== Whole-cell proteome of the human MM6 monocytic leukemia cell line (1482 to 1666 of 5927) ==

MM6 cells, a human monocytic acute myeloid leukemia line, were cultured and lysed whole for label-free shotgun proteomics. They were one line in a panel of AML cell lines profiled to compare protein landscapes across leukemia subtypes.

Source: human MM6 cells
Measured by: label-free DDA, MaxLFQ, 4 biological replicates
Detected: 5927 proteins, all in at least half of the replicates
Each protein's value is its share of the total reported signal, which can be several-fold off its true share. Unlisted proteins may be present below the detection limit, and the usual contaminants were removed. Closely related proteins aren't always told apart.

{"rank": 1482, "gene": "SCFD1", "protein id": "Q8WVM8", "amount (ppm)": 110}
{"rank": 1483, "gene": "SLK", "protein id": "Q9H2G2", "amount (ppm)": 110}
{"rank": 1484, "gene": "JPT2", "protein id": "Q9H910", "amount (ppm)": 110}
{"rank": 1485, "gene": "ERMP1", "protein id": "Q7Z2K6", "amount (ppm)": 110}
{"rank": 1486, "gene": "NDUFS7", "protein id": "O75251", "amount (ppm)": 110}
{"rank": 1487, "gene": "IQGAP2", "protein id": "Q13576", "amount (ppm)": 110}
{"rank": 1488, "gene": "COTL1", "protein id": "Q14019", "amount (ppm)": 110}
{"rank": 1489, "gene": "GYS1", "protein id": "P13807", "amount (ppm)": 110}
{"rank": 1490, "gene": "DHX16", "protein id": "O60231", "amount (ppm)": 110}
{"rank": 1491, "gene": "ALDOC", "protein id": "P09972", "amount (ppm)": 110}
{"rank": 1492, "gene": "TAPBP", "protein id": "O15533", "amount (ppm)": 110}
{"rank": 1493, "gene": "GUSB", "protein id": "P08236", "amount (ppm)": 110}
{"rank": 1494, "gene": "MEMO1", "protein id": "Q9Y316", "amount (ppm)": 110}
{"rank": 1495, "gene": "PAFAH1B2", "protein id": "P68402", "amount (ppm)": 110}
{"rank": 1496, "gene": "ATG7", "protein id": "O95352", "amount (ppm)": 110}
{"rank": 1497, "gene": "RBM12", "protein id": "Q9NTZ6", "amount (ppm)": 110}
{"rank": 1498, "gene": "ALDH16A1", "protein id": "Q8IZ83", "amount (ppm)": 110}
{"rank": 1499, "gene": "RFC5", "protein id": "P40937", "amount (ppm)": 110}
{"rank": 1500, "gene": "NCLN", "protein id": "Q969V3", "amount (ppm)": 110}
{"rank": 1501, "gene": "SCAF8", "protein id": "Q9UPN6", "amount (ppm)": 110}
{"rank": 1502, "gene": "HMOX2", "protein id": "P30519", "amount (ppm)": 110}
{"rank": 1503, "gene": "WBP11", "protein id": "Q9Y2W2", "amount (ppm)": 110}
{"rank": 1504, "gene": "FAM107B", "protein id": "Q9H098", "amount (ppm)": 110}
{"rank": 1505, "gene": "UAP1", "protein id": "Q16222", "amount (ppm)": 110}
{"rank": 1506, "gene": "CWC27", "protein id": "Q6UX04", "amount (ppm)": 110}
{"rank": 1507, "gene": "SF3A2", "protein id": "Q15428", "amount (ppm)": 110}
{"rank": 1508, "gene": "SCAMP2", "protein id": "O15127", "amount (ppm)": 110}
{"rank": 1509, "gene": "PPP1R7", "protein id": "Q15435", "amount (ppm)": 110}
{"rank": 1510, "gene": "BYSL", "protein id": "Q13895", "amount (ppm)": 110}
{"rank": 1511, "gene": "MTHFD1L", "protein id": "Q6UB35", "amount (ppm)": 110}
{"rank": 1512, "gene": "GRIPAP1", "protein id": "Q4V328", "amount (ppm)": 110}
{"rank": 1513, "gene": "PTPA", "protein id": "Q15257", "amount (ppm)": 110}
{"rank": 1514, "gene": "PIN1", "protein id": "Q13526", "amount (ppm)": 110}
{"rank": 1515, "gene": "GSTK1", "protein id": "Q9Y2Q3", "amount (ppm)": 110}
{"rank": 1516, "gene": "PPAT", "protein id": "Q06203", "amount (ppm)": 110}
{"rank": 1517, "gene": "RTN3", "protein id": "O95197", "amount (ppm)": 110}
{"rank": 1518, "gene": "RPS6KA3", "protein id": "P51812", "amount (ppm)": 110}
{"rank": 1519, "gene": "DNPEP", "protein id": "Q9ULA0", "amount (ppm)": 110}
{"rank": 1520, "gene": "DNAJA3", "protein id": "Q96EY1", "amount (ppm)": 110}
{"rank": 1521, "gene": "GORASP2", "protein id": "Q9H8Y8", "amount (ppm)": 110}
{"rank": 1522, "gene": "NOP14", "protein id": "P78316", "amount (ppm)": 110}
{"rank": 1523, "gene": "DPY30", "protein id": "Q9C005", "amount (ppm)": 110}
{"rank": 1524, "gene": "ZPR1", "protein id": "O75312", "amount (ppm)": 110}
{"rank": 1525, "gene": "ACSL4", "protein id": "O60488", "amount (ppm)": 110}
{"rank": 1526, "gene": "NEK9", "protein id": "Q8TD19", "amount (ppm)": 110}
{"rank": 1527, "gene": "USP10", "protein id": "Q14694", "amount (ppm)": 110}
{"rank": 1528, "gene": "CDC40", "protein id": "O60508", "amount (ppm)": 110}
{"rank": 1529, "gene": "OXSR1", "protein id": "O95747", "amount (ppm)": 110}
{"rank": 1530, "gene": "USP24", "protein id": "Q9UPU5", "amount (ppm)": 110}
{"rank": 1531, "gene": "AHCTF1", "protein id": "Q8WYP5", "amount (ppm)": 110}
{"rank": 1532, "gene": "CYCS", "protein id": "P99999", "amount (ppm)": 110}
{"rank": 1533, "gene": "ROCK1", "protein id": "Q13464", "amount (ppm)": 110}
{"rank": 1534, "gene": "SEL1L", "protein id": "Q9UBV2", "amount (ppm)": 110}
{"rank": 1535, "gene": "ARID2", "protein id": "Q68CP9", "amount (ppm)": 110}
{"rank": 1536, "gene": "DNAJC9", "protein id": "Q8WXX5", "amount (ppm)": 110}
{"rank": 1537, "gene": "CHID1", "protein id": "Q9BWS9", "amount (ppm)": 110}
{"rank": 1538, "gene": "PDCD10", "protein id": "Q9BUL8", "amount (ppm)": 110}
{"rank": 1539, "gene": "DDX39A", "protein id": "O00148", "amount (ppm)": 110}
{"rank": 1540, "gene": "AGK", "protein id": "Q53H12", "amount (ppm)": 110}
{"rank": 1541, "gene": "HERC2", "protein id": "O95714", "amount (ppm)": 110}
{"rank": 1542, "gene": "SF3B6", "protein id": "Q9Y3B4", "amount (ppm)": 110}
{"rank": 1543, "gene": "ZMPSTE24", "protein id": "O75844", "amount (ppm)": 110}
{"rank": 1544, "gene": "ANXA4", "protein id": "P09525", "amount (ppm)": 110}
{"rank": 1545, "gene": "PSMD10", "protein id": "O75832", "amount (ppm)": 110}
{"rank": 1546, "gene": "PUS1", "protein id": "Q9Y606", "amount (ppm)": 110}
{"rank": 1547, "gene": "MRPL37", "protein id": "Q9BZE1", "amount (ppm)": 110}
{"rank": 1548, "gene": "NDUFA8", "protein id": "P51970", "amount (ppm)": 100}
{"rank": 1549, "gene": "YTHDF3", "protein id": "Q7Z739", "amount (ppm)": 100}
{"rank": 1550, "gene": "GOT1", "protein id": "P17174", "amount (ppm)": 100}
{"rank": 1551, "gene": "MRC2", "protein id": "Q9UBG0", "amount (ppm)": 100}
{"rank": 1552, "gene": "CCDC6", "protein id": "Q16204", "amount (ppm)": 100}
{"rank": 1553, "gene": "TBCB", "protein id": "Q99426", "amount (ppm)": 100}
{"rank": 1554, "gene": "HPCAL1", "protein id": "P37235", "amount (ppm)": 100}
{"rank": 1555, "gene": "SMARCE1", "protein id": "Q969G3", "amount (ppm)": 100}
{"rank": 1556, "gene": "ITPA", "protein id": "Q9BY32", "amount (ppm)": 100}
{"rank": 1557, "gene": "DNPH1", "protein id": "O43598", "amount (ppm)": 100}
{"rank": 1558, "gene": "PHF5A", "protein id": "Q7RTV0", "amount (ppm)": 100}
{"rank": 1559, "gene": "MARCKS", "protein id": "P29966", "amount (ppm)": 100}
{"rank": 1560, "gene": "CTSA", "protein id": "P10619", "amount (ppm)": 100}
{"rank": 1561, "gene": "SRSF11", "protein id": "Q05519", "amount (ppm)": 100}
{"rank": 1562, "gene": "ARHGEF6", "protein id": "Q15052", "amount (ppm)": 100}
{"rank": 1563, "gene": "ATAD1", "protein id": "Q8NBU5", "amount (ppm)": 100}
{"rank": 1564, "gene": "IVD", "protein id": "P26440", "amount (ppm)": 100}
{"rank": 1565, "gene": "EWSR1", "protein id": "Q01844", "amount (ppm)": 100}
{"rank": 1566, "gene": "NKRF", "protein id": "O15226", "amount (ppm)": 100}
{"rank": 1567, "gene": "SIN3A", "protein id": "Q96ST3", "amount (ppm)": 100}
{"rank": 1568, "gene": "FAF2", "protein id": "Q96CS3", "amount (ppm)": 100}
{"rank": 1569, "gene": "IK", "protein id": "Q13123", "amount (ppm)": 100}
{"rank": 1570, "gene": "RNF20", "protein id": "Q5VTR2", "amount (ppm)": 100}
{"rank": 1571, "gene": "SLC1A4", "protein id": "P43007", "amount (ppm)": 100}
{"rank": 1572, "gene": "RNASEH2B", "protein id": "Q5TBB1", "amount (ppm)": 100}
{"rank": 1573, "gene": "PSMB6", "protein id": "P28072", "amount (ppm)": 100}
{"rank": 1574, "gene": "PSMD14", "protein id": "O00487", "amount (ppm)": 100}
{"rank": 1575, "gene": "DCK", "protein id": "P27707", "amount (ppm)": 100}
{"rank": 1576, "gene": "ATP5ME", "protein id": "P56385", "amount (ppm)": 100}
{"rank": 1577, "gene": "NUP43", "protein id": "Q8NFH3", "amount (ppm)": 100}
{"rank": 1578, "gene": "HGS", "protein id": "O14964", "amount (ppm)": 100}
{"rank": 1579, "gene": "DDX27", "protein id": "Q96GQ7", "amount (ppm)": 100}
{"rank": 1580, "gene": "RAD21", "protein id": "O60216", "amount (ppm)": 100}
{"rank": 1581, "gene": "NFKB1", "protein id": "P19838", "amount (ppm)": 100}
{"rank": 1582, "gene": "NIT2", "protein id": "Q9NQR4", "amount (ppm)": 100}
{"rank": 1583, "gene": "DDX19A", "protein id": "Q9NUU7", "amount (ppm)": 100}
{"rank": 1584, "gene": "FANCI", "protein id": "Q9NVI1", "amount (ppm)": 100}
{"rank": 1585, "gene": "CYP51A1", "protein id": "Q16850", "amount (ppm)": 100}
{"rank": 1586, "gene": "TMED2", "protein id": "Q15363", "amount (ppm)": 100}
{"rank": 1587, "gene": "ENOPH1", "protein id": "Q9UHY7", "amount (ppm)": 100}
{"rank": 1588, "gene": "BOP1", "protein id": "Q14137", "amount (ppm)": 100}
{"rank": 1589, "gene": "PFKP", "protein id": "Q01813", "amount (ppm)": 100}
{"rank": 1590, "gene": "TES", "protein id": "Q9UGI8", "amount (ppm)": 100}
{"rank": 1591, "gene": "ZRANB2", "protein id": "O95218", "amount (ppm)": 100}
{"rank": 1592, "gene": "SUMO3", "protein id": "P55854", "amount (ppm)": 100}
{"rank": 1593, "gene": "UFL1", "protein id": "O94874", "amount (ppm)": 100}
{"rank": 1594, "gene": "POLR1C", "protein id": "O15160", "amount (ppm)": 100}
{"rank": 1595, "gene": "DNAJC2", "protein id": "Q99543", "amount (ppm)": 100}
{"rank": 1596, "gene": "COPS3", "protein id": "Q9UNS2", "amount (ppm)": 100}
{"rank": 1597, "gene": "MIA3", "protein id": "Q5JRA6", "amount (ppm)": 100}
{"rank": 1598, "gene": "RPA3", "protein id": "P35244", "amount (ppm)": 100}
{"rank": 1599, "gene": "PMVK", "protein id": "Q15126", "amount (ppm)": 100}
{"rank": 1600, "gene": "PYCR1", "protein id": "P32322", "amount (ppm)": 100}
{"rank": 1601, "gene": "WDFY1", "protein id": "Q8IWB7", "amount (ppm)": 100}
{"rank": 1602, "gene": "RBM27", "protein id": "Q9P2N5", "amount (ppm)": 100}
{"rank": 1603, "gene": "ATP6V1H", "protein id": "Q9UI12", "amount (ppm)": 100}
{"rank": 1604, "gene": "SEC61B", "protein id": "P60468", "amount (ppm)": 100}
{"rank": 1605, "gene": "SEC24D", "protein id": "O94855", "amount (ppm)": 100}
{"rank": 1606, "gene": "SERPINB6", "protein id": "P35237", "amount (ppm)": 99}
{"rank": 1607, "gene": "WDHD1", "protein id": "O75717", "amount (ppm)": 99}
{"rank": 1608, "gene": "ARHGAP4", "protein id": "P98171", "amount (ppm)": 99}
{"rank": 1609, "gene": "TCEA1", "protein id": "P23193", "amount (ppm)": 99}
{"rank": 1610, "gene": "ELP1", "protein id": "O95163", "amount (ppm)": 99}
{"rank": 1611, "gene": "TUBGCP3", "protein id": "Q96CW5", "amount (ppm)": 99}
{"rank": 1612, "gene": "TMCO1", "protein id": "Q9UM00", "amount (ppm)": 99}
{"rank": 1613, "gene": "NT5C2", "protein id": "P49902", "amount (ppm)": 99}
{"rank": 1614, "gene": "RNF40", "protein id": "O75150", "amount (ppm)": 99}
{"rank": 1615, "gene": "COX17", "protein id": "Q14061", "amount (ppm)": 99}
{"rank": 1616, "gene": "CLNS1A", "protein id": "P54105", "amount (ppm)": 99}
{"rank": 1617, "gene": "DICER1", "protein id": "Q9UPY3", "amount (ppm)": 99}
{"rank": 1618, "gene": "RFC2", "protein id": "P35250", "amount (ppm)": 99}
{"rank": 1619, "gene": "GPX7", "protein id": "Q96SL4", "amount (ppm)": 99}
{"rank": 1620, "gene": "CISD2", "protein id": "Q8N5K1", "amount (ppm)": 99}
{"rank": 1621, "gene": "WAS", "protein id": "P42768", "amount (ppm)": 99}
{"rank": 1622, "gene": "RFC4", "protein id": "P35249", "amount (ppm)": 98}
{"rank": 1623, "gene": "ELAC2", "protein id": "Q9BQ52", "amount (ppm)": 98}
{"rank": 1624, "gene": "CTR9", "protein id": "Q6PD62", "amount (ppm)": 98}
{"rank": 1625, "gene": "SASH3", "protein id": "O75995", "amount (ppm)": 98}
{"rank": 1626, "gene": "CYFIP1", "protein id": "Q7L576", "amount (ppm)": 98}
{"rank": 1627, "gene": "TIMM8B", "protein id": "Q9Y5J9", "amount (ppm)": 98}
{"rank": 1628, "gene": "TMX3", "protein id": "Q96JJ7", "amount (ppm)": 98}
{"rank": 1629, "gene": "NOC4L", "protein id": "Q9BVI4", "amount (ppm)": 98}
{"rank": 1630, "gene": "TM9SF3", "protein id": "Q9HD45", "amount (ppm)": 98}
{"rank": 1631, "gene": "OGFR", "protein id": "Q9NZT2", "amount (ppm)": 97}
{"rank": 1632, "gene": "GAK", "protein id": "O14976", "amount (ppm)": 97}
{"rank": 1633, "gene": "SH3KBP1", "protein id": "Q96B97", "amount (ppm)": 97}
{"rank": 1634, "gene": "HGH1", "protein id": "Q9BTY7", "amount (ppm)": 97}
{"rank": 1635, "gene": "TTI1", "protein id": "O43156", "amount (ppm)": 97}
{"rank": 1636, "gene": "PGRMC1", "protein id": "O00264", "amount (ppm)": 97}
{"rank": 1637, "gene": "NEMF", "protein id": "O60524", "amount (ppm)": 97}
{"rank": 1638, "gene": "MTOR", "protein id": "P42345", "amount (ppm)": 96}
{"rank": 1639, "gene": "MIX23", "protein id": "Q4VC31", "amount (ppm)": 96}
{"rank": 1640, "gene": "RAE1", "protein id": "P78406", "amount (ppm)": 96}
{"rank": 1641, "gene": "NUFIP2", "protein id": "Q7Z417", "amount (ppm)": 96}
{"rank": 1642, "gene": "IMPA1", "protein id": "P29218", "amount (ppm)": 96}
{"rank": 1643, "gene": "SCYL1", "protein id": "Q96KG9", "amount (ppm)": 96}
{"rank": 1644, "gene": "TFG", "protein id": "Q92734", "amount (ppm)": 96}
{"rank": 1645, "gene": "HNRNPLL", "protein id": "Q8WVV9", "amount (ppm)": 96}
{"rank": 1646, "gene": "MAGOHB/MAGOH", "protein id": "Q96A72", "amount (ppm)": 96}
{"rank": 1647, "gene": "ZNF326", "protein id": "Q5BKZ1", "amount (ppm)": 96}
{"rank": 1648, "gene": "REPS1", "protein id": "Q96D71", "amount (ppm)": 96}
{"rank": 1649, "gene": "GALNT7", "protein id": "Q86SF2", "amount (ppm)": 96}
{"rank": 1650, "gene": "PDHX", "protein id": "O00330", "amount (ppm)": 96}
{"rank": 1651, "gene": "MLEC", "protein id": "Q14165", "amount (ppm)": 96}
{"rank": 1652, "gene": "MAP7D1", "protein id": "Q3KQU3", "amount (ppm)": 96}
{"rank": 1653, "gene": "HLA-B", "protein id": "P01889", "amount (ppm)": 96}
{"rank": 1654, "gene": "PRRC2A", "protein id": "P48634", "amount (ppm)": 95}
{"rank": 1655, "gene": "SEPTIN11", "protein id": "Q9NVA2", "amount (ppm)": 95}
{"rank": 1656, "gene": "UBE3A", "protein id": "Q05086", "amount (ppm)": 95}
{"rank": 1657, "gene": "PPM1A", "protein id": "P35813", "amount (ppm)": 95}
{"rank": 1658, "gene": "CHD1L", "protein id": "Q86WJ1", "amount (ppm)": 95}
{"rank": 1659, "gene": "STK4", "protein id": "Q13043", "amount (ppm)": 95}
{"rank": 1660, "gene": "DDX50", "protein id": "Q9BQ39", "amount (ppm)": 95}
{"rank": 1661, "gene": "RBBP6", "protein id": "Q7Z6E9", "amount (ppm)": 95}
{"rank": 1662, "gene": "UQCRQ", "protein id": "O14949", "amount (ppm)": 95}
{"rank": 1663, "gene": "UROD", "protein id": "P06132", "amount (ppm)": 95}
{"rank": 1664, "gene": "TOMM5", "protein id": "Q8N4H5", "amount (ppm)": 95}
{"rank": 1665, "gene": "TUBA4A", "protein id": "P68366", "amount (ppm)": 95}
{"rank": 1666, "gene": "PDXDC1", "protein id": "Q6P996", "amount (ppm)": 94}